# Equus caballus COPS6 COP9 signalosome complex subunit 6

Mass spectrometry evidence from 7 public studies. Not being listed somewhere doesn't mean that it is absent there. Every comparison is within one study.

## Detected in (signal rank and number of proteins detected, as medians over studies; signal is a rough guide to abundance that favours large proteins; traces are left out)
right ventricle; rank 1000 of 4600 (1 study)
myofibroblasts; rank 1100 of 3200 (1 study)
articular cartilage; rank 1100 of 3000 (1 study)
right atrium; rank 1500 of 3900 (2 studies, 1100 to 1900)
superficial digital flexor tendon; rank 2000 of 4600 (1 study)
left atrium; rank 1700 of 3100 (3 studies, 880 to 1700)
left ventricle; rank 1900 of 3600 (2 studies, 1800 to 1900)
endometrium; rank 1400 of 2000 (1 study)
common digital extensor tendon; rank 2100 of 3800 (1 study)
deep digital flexor tendon; rank 2200 of 3900 (1 study)